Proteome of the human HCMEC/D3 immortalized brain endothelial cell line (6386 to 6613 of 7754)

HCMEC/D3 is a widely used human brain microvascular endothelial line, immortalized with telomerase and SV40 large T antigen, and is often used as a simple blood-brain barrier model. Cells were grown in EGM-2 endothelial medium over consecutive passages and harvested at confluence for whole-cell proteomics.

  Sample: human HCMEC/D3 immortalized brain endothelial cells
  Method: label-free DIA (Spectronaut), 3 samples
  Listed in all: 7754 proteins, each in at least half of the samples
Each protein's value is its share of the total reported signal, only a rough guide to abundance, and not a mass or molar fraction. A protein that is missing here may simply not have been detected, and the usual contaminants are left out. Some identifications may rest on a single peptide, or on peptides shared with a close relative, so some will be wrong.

  Nuclear receptor coactivator 3 (NCOA3) [Q9Y6Q9] — 6.2 ppm
  Gem-associated protein 7 (GEMIN7) [Q9H840] — 6.2 ppm
  Ubiquitin domain-containing protein 2 (UBTD2) [Q8WUN7] — 6.2 ppm
  Disheveled-associated activator of morphogenesis 1 (DAAM1) [Q9Y4D1] — 6.2 ppm
  Thrombospondin type-1 domain-containing protein 1 (THSD1) [Q9NS62] — 6.1 ppm
  Diphosphoinositol polyphosphate phosphohydrolase NUDT4B (NUDT4B) [A0A024RBG1] — 6.1 ppm, found in 2 of 3
  E3 ubiquitin-protein ligase TRAF7 (TRAF7) [Q6Q0C0] — 6.1 ppm
  O-phosphoseryl-tRNA(Sec) selenium transferase (SEPSECS) [Q9HD40] — 6.1 ppm
  KN motif and ankyrin repeat domain-containing protein 1 (KANK1) [Q14678] — 6.1 ppm
  Chymase (CMA1) [P23946] — 6.1 ppm
  Upstream-binding protein 1 (UBP1) [Q9NZI7] — 6.1 ppm
  Epithelial-stromal interaction protein 1 (EPSTI1) [Q96J88] — 6.1 ppm
  G patch domain-containing protein 2 (GPATCH2) [Q9NW75] — 6.1 ppm
  Serine/threonine-protein phosphatase 2A regulatory subunit B'' subunit alpha (PPP2R3A) [Q06190] — 6.1 ppm
  Claspin (CLSPN) [Q9HAW4] — 6.1 ppm
  Integrin beta-1-binding protein 1 (ITGB1BP1) [O14713] — 6.1 ppm
  RANBP2-like and GRIP domain-containing protein 1 (RGPD1/RGPD2) [P0DJD0] — 6.1 ppm
  Probable E3 ubiquitin-protein ligase HECTD4 (HECTD4) [Q9Y4D8] — 6.1 ppm
  (3R)-3-hydroxyacyl-CoA dehydrogenase (HSD17B8) [Q92506] — 6.1 ppm
  Pannexin-1 (PANX1) [Q96RD7] — 6.1 ppm
  Trafficking protein particle complex subunit 9 (TRAPPC9) [Q96Q05] — 6.1 ppm
  Trophoblast glycoprotein (TPBG) [Q13641] — 6.1 ppm
  Hedgehog-interacting protein (HHIP) [Q96QV1] — 6.1 ppm
  Trafficking protein particle complex subunit 2 (TRAPPC2/TRAPPC2B) [P0DI81] — 6.1 ppm
  Target of rapamycin complex 2 subunit MAPKAP1 (MAPKAP1) [Q9BPZ7] — 6 ppm
  La-related protein 6 (LARP6) [Q9BRS8] — 6 ppm
  Thymosin beta-15A (TMSB15A/TMSB15B) [P0CG34] — 6 ppm
  Probable proline--tRNA ligase, mitochondrial (PARS2) [Q7L3T8] — 6 ppm
  Angiogenic factor with G patch and FHA domains 1 (AGGF1) [Q8N302] — 6 ppm
  Transcription factor AP-4 (TFAP4) [Q01664] — 6 ppm
  L-fucose kinase (FCSK) [Q8N0W3] — 6 ppm
  Cyclin-dependent kinase 8 (CDK8) [P49336] — 6 ppm
  Dual specificity protein phosphatase 22 (DUSP22) [Q9NRW4] — 6 ppm
  FHF complex subunit HOOK-interacting protein 2B (FHIP2B) [Q86V87] — 6 ppm
  Histone deacetylase 3 (HDAC3) [O15379] — 6 ppm
  Protein HEG homolog 1 (HEG1) [Q9ULI3] — 6 ppm
  AP-4 complex accessory subunit RUSC1 (RUSC1) [Q9BVN2] — 6 ppm
  Sialomucin core protein 24 (CD164) [Q04900] — 6 ppm
  Spatacsin (SPG11) [Q96JI7] — 6 ppm
  Rab9 effector protein with kelch motifs (RABEPK) [Q7Z6M1] — 6 ppm
  Protein DPCD (DPCD) [Q9BVM2] — 6 ppm
  Kelch-like protein 11 (KLHL11) [Q9NVR0] — 5.9 ppm
  Pentatricopeptide repeat-containing protein 1, mitochondrial (PTCD1) [O75127] — 5.9 ppm
  CYHR1 [Q6ZMK1] — 5.9 ppm
  Solute carrier family 15 member 3 (SLC15A3) [Q8IY34] — 5.9 ppm
  Serine/threonine-protein kinase RIO3 (RIOK3) [O14730] — 5.9 ppm
  Probable C-mannosyltransferase DPY19L4 (DPY19L4) [Q7Z388] — 5.9 ppm
  Phosphofurin acidic cluster sorting protein 2 (PACS2) [Q86VP3] — 5.9 ppm
  NAD(+) hydrolase SARM1 (SARM1) [Q6SZW1] — 5.9 ppm
  Endoplasmic reticulum protein SC65 (P3H4) [Q92791] — 5.9 ppm
  MSL complex subunit 3 (MSL3) [Q8N5Y2] — 5.9 ppm
  12S rRNA N(4)-cytidine methyltransferase METTL15 (METTL15) [A6NJ78] — 5.9 ppm, found in 2 of 3
  NF-X1-type zinc finger protein NFXL1 (NFXL1) [Q6ZNB6] — 5.9 ppm
  Brain and acute leukemia cytoplasmic protein (BAALC) [Q8WXS3] — 5.9 ppm
  PAX-interacting protein 1 (PAXIP1) [Q6ZW49] — 5.9 ppm
  Transmembrane 6 superfamily member 1 (TM6SF1) [Q9BZW5] — 5.9 ppm
  Attractin (ATRN) [O75882] — 5.9 ppm
  Telomerase reverse transcriptase (TERT) [O14746] — 5.9 ppm
  Alpha-1,6-mannosylglycoprotein 6-beta-N-acetylglucosaminyltransferase A (MGAT5) [Q09328] — 5.9 ppm
  Mitochondrial outer membrane protein SLC25A46 (SLC25A46) [Q96AG3] — 5.9 ppm
  SH3 domain-binding protein 5 (SH3BP5) [O60239] — 5.9 ppm
  Serine protease 23 (PRSS23) [O95084] — 5.9 ppm
  Autophagy-related protein 2 homolog A (ATG2A) [Q2TAZ0] — 5.8 ppm
  Hyaluronidase-2 (HYAL2) [Q12891] — 5.8 ppm
  Serine/threonine-protein kinase SIK3 (SIK3) [Q9Y2K2] — 5.8 ppm
  Suppressor of fused homolog (SUFU) [Q9UMX1] — 5.8 ppm
  Leukemia inhibitory factor receptor (LIFR) [P42702] — 5.8 ppm
  Inactive phospholipase C-like protein 1 (PLCL1) [Q15111] — 5.8 ppm
  Sorting nexin-19 (SNX19) [Q92543] — 5.8 ppm
  Transmembrane protein 161A (TMEM161A) [Q9NX61] — 5.8 ppm
  5-azacytidine-induced protein 2 (AZI2) [Q9H6S1] — 5.8 ppm
  Probable ribonuclease ZC3H12C (ZC3H12C) [Q9C0D7] — 5.8 ppm
  Ectonucleotide pyrophosphatase/phosphodiesterase family member 1 (ENPP1) [P22413] — 5.8 ppm
  Dolichol kinase (DOLK) [Q9UPQ8] — 5.8 ppm
  Roundabout homolog 1 (ROBO1) [Q9Y6N7] — 5.8 ppm
  Protein-L-isoaspartate O-methyltransferase domain-containing protein 1 (PCMTD1) [Q96MG8] — 5.8 ppm
  Mitochondrial inner membrane protein Mpv17 (MPV17) [P39210] — 5.8 ppm
  Myogenesis-regulating glycosidase (MYORG) [Q6NSJ0] — 5.8 ppm
  TBC domain-containing protein kinase-like protein (TBCK) [Q8TEA7] — 5.8 ppm
  E3 ubiquitin-protein ligase UBR2 (UBR2) [Q8IWV8] — 5.7 ppm
  Box C/D snoRNA protein 1 (ZNHIT6) [Q9NWK9] — 5.7 ppm
  Protein Jumonji (JARID2) [Q92833] — 5.7 ppm
  Tectonin beta-propeller repeat-containing protein 1 (TECPR1) [Q7Z6L1] — 5.7 ppm
  Rho GTPase-activating protein 10 (ARHGAP10) [A1A4S6] — 5.7 ppm, found in 2 of 3
  Protein capicua homolog (CIC) [Q96RK0] — 5.7 ppm
  Calcium homeostasis modulator protein 5 (CALHM5) [Q8N5C1] — 5.7 ppm
  Mitochondrial nucleoid-associated protein 1 (MTNAP1) [Q9BSJ5] — 5.7 ppm
  Transcription elongation factor A protein-like 1 (TCEAL1) [Q15170] — 5.7 ppm
  Galactose-1-phosphate uridylyltransferase (GALT) [P07902] — 5.7 ppm
  Inactive Rho GTPase-activating protein 11B (ARHGAP11B/ARHGAP11A) [Q3KRB8] — 5.7 ppm
  POZ-, AT hook-, and zinc finger-containing protein 1 (PATZ1) [Q9HBE1] — 5.7 ppm
  Inositol hexakisphosphate kinase 1 (IP6K1) [Q92551] — 5.7 ppm
  Semaphorin-6B (SEMA6B) [Q9H3T3] — 5.7 ppm
  Peroxynitrite isomerase THAP4 (THAP4) [Q8WY91] — 5.7 ppm
  Neuron navigator 3 (NAV3) [Q8IVL0] — 5.7 ppm
  Protein ARK2N (ARK2N) [Q96B23] — 5.7 ppm
  Syntaxin-11 (STX11) [O75558] — 5.6 ppm
  Microtubule-actin cross-linking factor 1, isoforms 6/7 (MACF1) [O94854] — 5.6 ppm
  Protein argonaute-3 (AGO3) [Q9H9G7] — 5.6 ppm
  Polypeptide N-acetylgalactosaminyltransferase 4 (GALNT4) [Q8N4A0] — 5.6 ppm
  Transcription factor ETV6 (ETV6) [P41212] — 5.6 ppm
  Arginase-2, mitochondrial (ARG2) [P78540] — 5.6 ppm
  Disabled homolog 2-interacting protein (DAB2IP) [Q5VWQ8] — 5.6 ppm
  Coiled-coil domain-containing protein 117 (CCDC117) [Q8IWD4] — 5.6 ppm
  Protein Aster-A (GRAMD1A) [Q96CP6] — 5.6 ppm
  PDZ domain-containing protein GIPC3 (GIPC3) [Q8TF64] — 5.6 ppm
  Serine/threonine-protein kinase 17A (STK17A) [Q9UEE5] — 5.6 ppm
  tRNA N(3)-cytidine methyltransferase METTL8, mitochondrial (METTL8) [Q9H825] — 5.6 ppm
  WD repeat-containing protein 89 (WDR89) [Q96FK6] — 5.6 ppm
  Trafficking protein particle complex subunit 10 (TRAPPC10) [P48553] — 5.6 ppm
  Limb region 1 protein homolog (LMBR1) [Q8WVP7] — 5.6 ppm
  Homer protein homolog 1 (HOMER1) [Q86YM7] — 5.6 ppm
  Protein tweety homolog 3 (TTYH3) [Q9C0H2] — 5.6 ppm
  Protein arginine N-methyltransferase 7 (PRMT7) [Q9NVM4] — 5.6 ppm
  EF-hand calcium-binding domain-containing protein 4B (CRACR2A) [Q9BSW2] — 5.5 ppm
  Bridge-like lipid transfer protein family member 3B (BLTP3B) [A0JNW5] — 5.5 ppm, found in 2 of 3
  OX-2 membrane glycoprotein (CD200) [P41217] — 5.5 ppm
  ERBB receptor feedback inhibitor 1 (ERRFI1) [Q9UJM3] — 5.5 ppm
  Zinc finger protein 521 (ZNF521) [Q96K83] — 5.5 ppm
  Phosphatidylinositol 3,4,5-trisphosphate-dependent Rac exchanger 1 protein (PREX1) [Q8TCU6] — 5.5 ppm
  Polycomb group RING finger protein 6 (PCGF6) [Q9BYE7] — 5.5 ppm
  Histidine decarboxylase (HDC) [P19113] — 5.5 ppm
  Tetratricopeptide repeat protein 7B (TTC7B) [Q86TV6] — 5.5 ppm
  Ubinuclein-1 (UBN1) [Q9NPG3] — 5.5 ppm
  Galactocerebrosidase (GALC) [P54803] — 5.5 ppm
  Low-density lipoprotein receptor-related protein 6 (LRP6) [O75581] — 5.5 ppm
  DNA-directed RNA polymerase III subunit RPC2 (POLR3B) [Q9NW08] — 5.5 ppm
  Spectrin beta chain, non-erythrocytic 2 (SPTBN2) [O15020] — 5.5 ppm
  Phagosome assembly factor 1 (PHAF1) [Q9BSU1] — 5.5 ppm
  Zinc finger protein 629 (ZNF629) [Q9UEG4] — 5.5 ppm
  Cerebellar degeneration-related protein 2-like (CDR2L) [Q86X02] — 5.5 ppm
  N-acetylglucosamine-1-phosphodiester alpha-N-acetylglucosaminidase (NAGPA) [Q9UK23] — 5.5 ppm
  Transport and Golgi organization protein 6 homolog (TANGO6) [Q9C0B7] — 5.5 ppm
  Zinc finger CCHC domain-containing protein 9 (ZCCHC9) [Q8N567] — 5.5 ppm
  Ubiquitin-conjugating enzyme E2 E3 (UBE2E3) [Q969T4] — 5.5 ppm
  WD repeat-containing protein 47 (WDR47) [O94967] — 5.4 ppm
  Bromodomain-containing protein 9 (BRD9) [Q9H8M2] — 5.4 ppm
  FMR1-interacting protein NUFIP1 (NUFIP1) [Q9UHK0] — 5.4 ppm
  Mitogen-activated protein kinase 11 (MAPK11) [Q15759] — 5.4 ppm
  Dol-P-Glc:Glc(2)Man(9)GlcNAc(2)-PP-Dol alpha-1,2-glucosyltransferase (ALG10/ALG10B) [Q5BKT4] — 5.4 ppm
  Bcl-2-like protein 12 (BCL2L12) [Q9HB09] — 5.4 ppm
  Mitochondrial enolase superfamily member 1 (ENOSF1) [Q7L5Y1] — 5.4 ppm
  Carbonic anhydrase 13 (CA13) [Q8N1Q1] — 5.4 ppm
  Nuclear transcription factor Y subunit alpha (NFYA) [P23511] — 5.4 ppm
  Endosomal/lysosomal proton channel TMEM175 (TMEM175) [Q9BSA9] — 5.4 ppm
  PAXIP1-associated glutamate-rich protein 1 (PAGR1) [Q9BTK6] — 5.4 ppm
  Oxysterol-binding protein-related protein 5 (OSBPL5) [Q9H0X9] — 5.4 ppm
  Protein Niban 1 (NIBAN1) [Q9BZQ8] — 5.4 ppm
  Epimerase family protein SDR39U1 (SDR39U1) [Q9NRG7] — 5.4 ppm
  Integrator complex assembly factor WDR73 (WDR73) [Q6P4I2] — 5.4 ppm
  ATP-dependent (S)-NAD(P)H-hydrate dehydratase (NAXD) [Q8IW45] — 5.4 ppm
  Arylsulfatase A (ARSA) [P15289] — 5.4 ppm
  Peptidyl-tRNA hydrolase (PTRH1) [Q86Y79] — 5.4 ppm
  Guanine nucleotide-binding protein G(I)/G(S)/G(O) subunit gamma-11 (GNG11) [P61952] — 5.4 ppm
  Cocaine esterase (CES2) [O00748] — 5.4 ppm
  Neurabin-1 (PPP1R9A) [Q9ULJ8] — 5.4 ppm
  Lysine-specific demethylase 4B (KDM4B) [O94953] — 5.4 ppm
  Ankyrin repeat domain-containing protein 1 (ANKRD1) [Q15327] — 5.4 ppm
  Histone-lysine N-methyltransferase SUV39H1 (SUV39H1) [O43463] — 5.3 ppm
  E3 ubiquitin-protein ligase RNF170 (RNF170) [Q96K19] — 5.3 ppm
  Pleckstrin homology-like domain family A member 1 (PHLDA1) [Q8WV24] — 5.3 ppm
  BTB/POZ domain-containing protein 2 (BTBD2) [Q9BX70] — 5.3 ppm
  Coiled-coil domain-containing protein 186 (CCDC186) [Q7Z3E2] — 5.3 ppm
  Chromodomain-helicase-DNA-binding protein 7 (CHD7) [Q9P2D1] — 5.3 ppm
  Polypeptide N-acetylgalactosaminyltransferase 10 (GALNT10) [Q86SR1] — 5.3 ppm
  SNF-related serine/threonine-protein kinase (SNRK) [Q9NRH2] — 5.3 ppm
  Tripartite motif-containing protein 59 (TRIM59) [Q8IWR1] — 5.3 ppm
  Transcription initiation factor TFIID subunit 1 (TAF1) [P21675] — 5.3 ppm
  Mediator of RNA polymerase II transcription subunit 4 (MED4) [Q9NPJ6] — 5.3 ppm
  DNA-binding protein inhibitor ID-1 (ID1) [P41134] — 5.3 ppm
  SH3 and multiple ankyrin repeat domains protein 3 (SHANK3) [Q9BYB0] — 5.3 ppm
  Collagen alpha-1(VI) chain (COL6A1) [P12109] — 5.3 ppm
  Forkhead box protein J2 (FOXJ2) [Q9P0K8] — 5.3 ppm
  DNA-directed RNA polymerase III subunit RPC8 (POLR3H) [Q9Y535] — 5.3 ppm
  Serpin B7 (SERPINB7) [O75635] — 5.3 ppm
  Regulator of cell cycle RGCC (RGCC) [Q9H4X1] — 5.3 ppm
  Protein furry homolog (FRY) [Q5TBA9] — 5.2 ppm
  Rho GTPase-activating protein SYDE1 (SYDE1) [Q6ZW31] — 5.2 ppm
  RNA-binding region-containing protein 3 (RNPC3) [Q96LT9] — 5.2 ppm
  Protein kinase C eta type (PRKCH) [P24723] — 5.2 ppm
  Putative nucleoside diphosphate kinase (NME2P1) [O60361] — 5.2 ppm
  Metal transporter CNNM3 (CNNM3) [Q8NE01] — 5.2 ppm
  Transmembrane protein 127 (TMEM127) [O75204] — 5.2 ppm
  Small vasohibin-binding protein (SVBP) [Q8N300] — 5.2 ppm
  Phosphatidylinositol 4-phosphate 5-kinase type-1 gamma (PIP5K1C) [O60331] — 5.2 ppm
  Proto-oncogene c-Rel (REL) [Q04864] — 5.2 ppm
  Actin filament-associated protein 1-like 1 (AFAP1L1) [Q8TED9] — 5.2 ppm
  1-acyl-sn-glycerol-3-phosphate acyltransferase epsilon (AGPAT5) [Q9NUQ2] — 5.2 ppm
  Nischarin (NISCH) [Q9Y2I1] — 5.2 ppm
  Transforming growth factor beta-1 proprotein (TGFB1) [P01137] — 5.2 ppm
  Chondroitin sulfate N-acetylgalactosaminyltransferase 2 (CSGALNACT2) [Q8N6G5] — 5.1 ppm
  TRAF2 and NCK-interacting protein kinase (TNIK) [Q9UKE5] — 5.1 ppm
  F-box/LRR-repeat protein 15 (FBXL15) [Q9H469] — 5.1 ppm
  Microtubule-associated protein 1 light chain 3 alpha (MAP1LC3A) [Q9H492] — 5.1 ppm
  Nuclear receptor-binding protein 2 (NRBP2) [Q9NSY0] — 5.1 ppm
  5'-AMP-activated protein kinase subunit gamma-2 (PRKAG2) [Q9UGJ0] — 5.1 ppm
  Protocadherin-12 (PCDH12) [Q9NPG4] — 5.1 ppm
  Serologically defined colon cancer antigen 8 (SDCCAG8) [Q86SQ7] — 5.1 ppm
  Proheparin-binding EGF-like growth factor (HBEGF) [Q99075] — 5.1 ppm
  Broad substrate specificity ATP-binding cassette transporter ABCG2 (ABCG2) [Q9UNQ0] — 5.1 ppm
  E3 ubiquitin-protein ligase RLIM (RLIM) [Q9NVW2] — 5.1 ppm
  E3 ubiquitin-protein ligase UBR3 (UBR3) [Q6ZT12] — 5.1 ppm
  Ral guanine nucleotide dissociation stimulator-like 2 (RGL2) [O15211] — 5.1 ppm
  Galectin-related protein (LGALSL) [Q3ZCW2] — 5.1 ppm
  Cilia- and flagella-associated protein 36 (CFAP36) [Q96G28] — 5.1 ppm
  WD repeat and FYVE domain-containing protein 2 (WDFY2) [Q96P53] — 5.1 ppm
  Post-GPI attachment to proteins factor 6 (PGAP6) [Q9HCN3] — 5.1 ppm
  Thiamine pyrophosphokinase 1 (TPK1) [Q9H3S4] — 5.1 ppm
  Spindlin interactor and repressor of chromatin-binding protein (SPINDOC) [Q9BUA3] — 5 ppm
  Choline/ethanolamine transporter FLVCR1 (FLVCR1) [Q9Y5Y0] — 5 ppm
  H(+)/Cl(-) exchange transporter 3 (CLCN3) [P51790] — 5 ppm
  Zinc finger FYVE domain-containing protein 9 (ZFYVE9) [O95405] — 5 ppm
  Group XIIA secretory phospholipase A2 (PLA2G12A) [Q9BZM1] — 5 ppm
  Zinc finger homeobox protein 3 (ZFHX3) [Q15911] — 5 ppm
  Ubiquitin carboxyl-terminal hydrolase 33 (USP33) [Q8TEY7] — 5 ppm
  Taperin (TPRN) [Q4KMQ1] — 5 ppm
  Ribonuclease T2 (RNASET2) [O00584] — 5 ppm
  Y+L amino acid transporter 2 (SLC7A6) [Q92536] — 5 ppm
  Cytochrome c oxidase assembly protein COX18, mitochondrial (COX18) [Q8N8Q8] — 5 ppm
  E3 ubiquitin-protein ligase TRIM47 (TRIM47) [Q96LD4] — 5 ppm
  Glycerophosphocholine phosphodiesterase GPCPD1 (GPCPD1) [Q9NPB8] — 5 ppm
  Cell division cycle-associated protein 2 (CDCA2) [Q69YH5] — 5 ppm
  Zinc finger protein 24 (ZNF24) [P17028] — 4.9 ppm
  Inactive rhomboid protein 2 (RHBDF2) [Q6PJF5] — 4.9 ppm
  Polypeptide N-acetylgalactosaminyltransferase 6 (GALNT6) [Q8NCL4] — 4.9 ppm
  Major facilitator superfamily domain-containing protein 10 (MFSD10) [Q14728] — 4.9 ppm
  Receptor-type tyrosine-protein phosphatase mu (PTPRM) [P28827] — 4.9 ppm
  Dystrobrevin beta (DTNB) [O60941] — 4.9 ppm